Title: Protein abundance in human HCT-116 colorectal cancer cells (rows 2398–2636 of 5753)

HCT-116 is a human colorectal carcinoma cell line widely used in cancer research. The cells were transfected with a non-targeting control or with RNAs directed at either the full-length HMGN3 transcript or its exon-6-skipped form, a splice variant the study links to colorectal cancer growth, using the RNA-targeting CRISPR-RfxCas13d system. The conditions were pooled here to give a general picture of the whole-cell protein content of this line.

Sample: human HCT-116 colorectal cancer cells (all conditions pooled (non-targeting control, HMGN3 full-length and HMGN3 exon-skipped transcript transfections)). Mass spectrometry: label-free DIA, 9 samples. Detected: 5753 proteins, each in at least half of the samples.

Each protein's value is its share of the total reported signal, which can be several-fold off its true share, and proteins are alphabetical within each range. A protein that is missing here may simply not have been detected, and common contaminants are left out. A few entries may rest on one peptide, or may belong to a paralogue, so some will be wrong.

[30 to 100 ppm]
gene name	name
ABT1	Activator of basal transcription 1
ADAM10	Disintegrin and metalloproteinase domain-containing protein 10
ADK	Adenosine kinase
ADPRS	ADP-ribosylhydrolase ARH3
AHCTF1	Protein ELYS
AKAP2	
ALKBH5	RNA demethylase ALKBH5
AP1G1	AP-1 complex subunit gamma-1
AP2A2	AP-2 complex subunit alpha-2
APPL1	DCC-interacting protein 13-alpha
ARHGAP1	Rho GTPase-activating protein 1
ARID1A	AT-rich interactive domain-containing protein 1A
ARL1	ADP-ribosylation factor-like protein 1
ARMC10	Armadillo repeat-containing protein 10
ASL	Argininosuccinate lyase
ATG9A	Autophagy-related protein 9A
ATL3	Atlastin-3
ATP6V0A1	V-type proton ATPase 116 kDa subunit a 1
ATP6V1F	V-type proton ATPase subunit F
ATXN2	Ataxin-2
BABAM1	BRISC and BRCA1-A complex member 1
BAZ2A	Bromodomain adjacent to zinc finger domain protein 2A
BDH1	D-beta-hydroxybutyrate dehydrogenase, mitochondrial
BNIP1	Vesicle transport protein SEC20
BRD4	Bromodomain-containing protein 4
BRK1	Protein BRICK1
C19orf25	UPF0449 protein C19orf25
CADM4	Cell adhesion molecule 4
CASP3	Caspase-3
CCDC71L	Coiled-coil domain-containing protein 71L
CD47	Leukocyte surface antigen CD47
CFL2	Cofilin-2
CGGBP1	CGG triplet repeat-binding protein 1
CHCHD6	MICOS complex subunit MIC25
CLNS1A	Methylosome subunit pICln
CMPK1	UMP-CMP kinase
CNOT3	CCR4-NOT transcription complex subunit 3
COA4	Cytochrome c oxidase assembly factor 4 homolog, mitochondrial
COG5	Conserved oligomeric Golgi complex subunit 5
COPS7A	COP9 signalosome complex subunit 7a
COQ9	Ubiquinone biosynthesis protein COQ9, mitochondrial
CSK	Tyrosine-protein kinase CSK
CST3	Cystatin-C
CYB5R1	NADH-cytochrome b5 reductase 1
CYBRD1	Plasma membrane ascorbate-dependent reductase CYBRD1
DBT	Lipoamide acyltransferase component of branched-chain alpha-keto acid dehydrogenase complex, mitochondrial
DCTN4	Dynactin subunit 4
DDA1	DET1- and DDB1-associated protein 1
DDAH2	Putative hydrolase DDAH2
DDB2	DNA damage-binding protein 2
DDI2	Protein DDI1 homolog 2
DDX31	ATP-dependent DNA helicase DDX31
DIDO1	Death-inducer obliterator 1
DKK1	Dickkopf-related protein 1
DNMBP	Dynamin-binding protein
DUSP23	Dual specificity protein phosphatase 23
ECPAS	Proteasome adapter and scaffold protein ECM29
EEF1E1	Eukaryotic translation elongation factor 1 epsilon-1
EML4	Echinoderm microtubule-associated protein-like 4
ENO3	Beta-enolase
EPS8	Epidermal growth factor receptor kinase substrate 8
ERI1	3'-5' exoribonuclease 1
EXOSC8	Exosome complex component RRP43
FAF1	FAS-associated factor 1
FTH1	Ferritin heavy chain
FTO	Alpha-ketoglutarate-dependent dioxygenase FTO
FXR2	RNA-binding protein FXR2
GABARAPL2	Gamma-aminobutyric acid receptor-associated protein-like 2
GATB	Glutamyl-tRNA(Gln) amidotransferase subunit B, mitochondrial
GATC	Glutamyl-tRNA(Gln) amidotransferase subunit C, mitochondrial
GEMIN6	Gem-associated protein 6
GGCT	Gamma-glutamylcyclotransferase
GID8	Glucose-induced degradation protein 8 homolog
GINS1	DNA replication complex GINS protein PSF1
GNA13	Guanine nucleotide-binding protein subunit alpha-13
GNL3L	Guanine nucleotide-binding protein-like 3-like protein
GOLGA2	Golgin subfamily A member 2
GOLGA3	Golgin subfamily A member 3
GTF3C3	General transcription factor 3C polypeptide 3
HBS1L	HBS1-like protein
HDDC2	5'-deoxynucleotidase HDDC2
HK2	Hexokinase-2
HMGCL	Hydroxymethylglutaryl-CoA lyase, mitochondrial
HPF1	Histone PARylation factor 1
HSP90AA2P	Heat shock protein HSP 90-alpha A2
HTRA2	Serine protease HTRA2, mitochondrial
IER3IP1	Immediate early response 3-interacting protein 1
IGFBP2	Insulin-like growth factor-binding protein 2
IKBIP	Inhibitor of nuclear factor kappa-B kinase-interacting protein
INTS13	Integrator complex subunit 13
IRS1	Insulin receptor substrate 1
ISY1	Pre-mRNA-splicing factor ISY1 homolog
ITGA5	Integrin alpha-5
KDM1A	Lysine-specific histone demethylase 1A
KIF22	Kinesin-like protein KIF22
KRI1	Protein KRI1 homolog
KRT19	Keratin, type I cytoskeletal 19
L2HGDH	L-2-hydroxyglutarate dehydrogenase, mitochondrial
LAGE3	EKC/KEOPS complex subunit LAGE3
LAMB3	Laminin subunit beta-3
LDLR	Low-density lipoprotein receptor
LEMD3	Inner nuclear membrane protein Man1
LPCAT1	Lysophosphatidylcholine acyltransferase 1
LPCAT2	Lysophosphatidylcholine acyltransferase 2
M6PR	Cation-dependent mannose-6-phosphate receptor
MAP7	Ensconsin
MED17	Mediator of RNA polymerase II transcription subunit 17
MED20	Mediator of RNA polymerase II transcription subunit 20
METTL7B	
MID1	E3 ubiquitin-protein ligase Midline-1
MIPEP	Mitochondrial intermediate peptidase
MPP7	MAGUK p55 subfamily member 7
MRPL18	Large ribosomal subunit protein uL18m
MRPL27	Large ribosomal subunit protein bL27m
MRPL34	Large ribosomal subunit protein bL34m
MRPL48	Large ribosomal subunit protein mL48
MRPS10	Small ribosomal subunit protein uS10m
MRPS25	Small ribosomal subunit protein mS25
MRTFB	Myocardin-related transcription factor B
MTPAP	Poly(A) RNA polymerase, mitochondrial
MYH14	Myosin-14
NARS2	Asparaginyl-tRNA synthetase
NDC1	Nucleoporin NDC1
NDUFA10	NADH dehydrogenase [ubiquinone] 1 alpha subcomplex subunit 10, mitochondrial
NDUFA9	NADH dehydrogenase [ubiquinone] 1 alpha subcomplex subunit 9, mitochondrial
NDUFB5	NADH dehydrogenase [ubiquinone] 1 beta subcomplex subunit 5, mitochondrial
NDUFB9	NADH dehydrogenase [ubiquinone] 1 beta subcomplex subunit 9
NDUFS2	NADH dehydrogenase [ubiquinone] iron-sulfur protein 2, mitochondrial
NDUFS8	NADH dehydrogenase [ubiquinone] iron-sulfur protein 8, mitochondrial
NDUFV3	NADH dehydrogenase [ubiquinone] flavoprotein 3, mitochondrial
NELFB	Negative elongation factor B
NELFCD	Negative elongation factor C/D
NELFE	Negative elongation factor E
NHLRC2	NHL repeat-containing protein 2
NIP7	60S ribosome subunit biogenesis protein NIP7 homolog
NIPSNAP2	Protein NipSnap homolog 2
NOM1	Nucleolar MIF4G domain-containing protein 1
NUDCD3	NudC domain-containing protein 3
NUDT1	Oxidized purine nucleoside triphosphate hydrolase
NUDT2	Bis(5'-nucleosyl)-tetraphosphatase [asymmetrical]
OPA3	Optic atrophy 3 protein
OSGEP	tRNA N6-adenosine threonylcarbamoyltransferase
OTUD6B	Deubiquitinase OTUD6B
PABIR2	PABIR family member 2
PABPC3	Polyadenylate-binding protein 3
PALS2	Protein PALS2
PAPSS2	Bifunctional 3'-phosphoadenosine 5'-phosphosulfate synthase 2
PC	Pyruvate carboxylase, mitochondrial
PCYOX1	Prenylcysteine oxidase 1
PCYT2	Ethanolamine-phosphate cytidylyltransferase
PHC2	Polyhomeotic-like protein 2
PINX1	PIN2/TERF1-interacting telomerase inhibitor 1
PIR	Pirin
PLD3	5'-3' exonuclease PLD3
PLRG1	Pleiotropic regulator 1
POLR3A	DNA-directed RNA polymerase III subunit RPC1
POLR3C	DNA-directed RNA polymerase III subunit RPC3
PPP1R10	Serine/threonine-protein phosphatase 1 regulatory subunit 10
PPP1R8	Nuclear inhibitor of protein phosphatase 1
PPP6R3	Serine/threonine-protein phosphatase 6 regulatory subunit 3
PRCP	Lysosomal Pro-X carboxypeptidase
PRPS2	Ribose-phosphate pyrophosphokinase 2
PSMF1	Proteasome inhibitor PI31 subunit
PSMG1	Proteasome assembly chaperone 1
PSMG2	Proteasome assembly chaperone 2
PTDSS2	Phosphatidylserine synthase 2
PVR	Poliovirus receptor
QRICH1	Transcriptional regulator QRICH1
QTRT2	Queuine tRNA-ribosyltransferase accessory subunit 2
RAB39A	Ras-related protein Rab-39A
RAB4A	Ras-related protein Rab-4A
RABEP1	Rab GTPase-binding effector protein 1
RAC2	Ras-related C3 botulinum toxin substrate 2
RACGAP1	Rac GTPase-activating protein 1
RANBP3	Ran-binding protein 3
RBM4	RNA-binding protein 4
RCOR1	REST corepressor 1
RFT1	Man(5)GlcNAc(2)-PP-dolichol translocation protein RFT1
RIN1	Ras and Rab interactor 1
RING1	E3 ubiquitin-protein ligase RING1
RIOX2	Ribosomal oxygenase 2
RMDN3	Regulator of microtubule dynamics protein 3
RPL7L1	Ribosomal protein uL30-like
RPS6KA3	Ribosomal protein S6 kinase alpha-3
RRP15	RRP15-like protein
RSU1	Ras suppressor protein 1
SACM1L	Phosphatidylinositol-3-phosphatase SAC1
SAP130	Histone deacetylase complex subunit SAP130
SCARB2	Lysosome membrane protein 2
SEC24A	Protein transport protein Sec24A
SELENOT	Thioredoxin reductase-like selenoprotein T
SEPTIN8	Septin-8
SETD7	Histone-lysine N-methyltransferase SETD7
SIPA1	Signal-induced proliferation-associated protein 1
SLC25A10	Mitochondrial dicarboxylate carrier
SLC25A12	Electrogenic aspartate/glutamate antiporter SLC25A12, mitochondrial
SLC25A20	Mitochondrial carnitine/acylcarnitine carrier protein
SLC29A1	Equilibrative nucleoside transporter 1
SLC38A2	Sodium-coupled neutral amino acid symporter 2
SMIM8	Small integral membrane protein 8
SNTB2	Beta-2-syntrophin
SNX15	Sorting nexin-15
SNX5	Sorting nexin-5
SNX9	Sorting nexin-9
SPATA5	
SPATS2L	SPATS2-like protein
SRC	Proto-oncogene tyrosine-protein kinase Src
SREK1	Splicing regulatory glutamine/lysine-rich protein 1
SRXN1	Sulfiredoxin-1
STAG2	Cohesin subunit SA-2
STK3	Serine/threonine-protein kinase 3
STRN3	Striatin-3
STX10	Syntaxin-10
SUMO1	Small ubiquitin-related modifier 1
SUN2	SUN domain-containing protein 2
TACC1	Transforming acidic coiled-coil-containing protein 1
TCF25	Ribosome quality control complex subunit TCF25
TEX264	Testis-expressed protein 264
THEM6	Protein THEM6
THG1L	Probable tRNA(His) guanylyltransferase
TIMM17A	Mitochondrial import inner membrane translocase subunit Tim17-A
TMEM165	Putative divalent cation/proton antiporter TMEM165
TMEM245	Transmembrane protein 245
TRABD	TraB domain-containing protein
TRIM65	E3 ubiquitin-protein ligase TRIM65
TSTD1	Thiosulfate:glutathione sulfurtransferase
UBA3	NEDD8-activating enzyme E1 catalytic subunit
UBAC2	Ubiquitin-associated domain-containing protein 2
UBE4B	Ubiquitin conjugation factor E4 B
UFM1	Ubiquitin-fold modifier 1
UQCRFS1	Cytochrome b-c1 complex subunit Rieske, mitochondrial
USE1	Vesicle transport protein USE1
USP9X	Ubiquitin carboxyl-terminal hydrolase 9X
VAC14	Protein VAC14 homolog
WLS	Protein wntless homolog
WNK1	Serine/threonine-protein kinase WNK1
YES1	Tyrosine-protein kinase Yes
YRDC	Threonylcarbamoyl-AMP synthase
ZC3HC1	Zinc finger C3HC-type protein 1